# dnaB – Replicative DNA helicase DnaB, Helicobacter pylori [Q9ZJM5]

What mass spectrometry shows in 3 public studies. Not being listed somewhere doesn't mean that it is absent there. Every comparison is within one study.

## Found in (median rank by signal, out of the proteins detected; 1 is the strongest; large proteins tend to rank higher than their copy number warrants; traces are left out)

• cultured cells — #630 of 1100 (3 studies, 410 to 1100)

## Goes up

• trypsin shaving vs no trypsin, 10 min, unfixed cells [shaving supernatant of live Helicobacter pylori strain J99 cells]: 2-fold (n=4)
• trypsin shaving vs no trypsin, 20 min, unfixed cells [shaving supernatant of live Helicobacter pylori strain J99 cells]: 2.5-fold (n=4)
• trypsin shaving vs no trypsin, 30 min, unfixed cells [shaving supernatant of live Helicobacter pylori strain J99 cells]: 2.4-fold (n=4)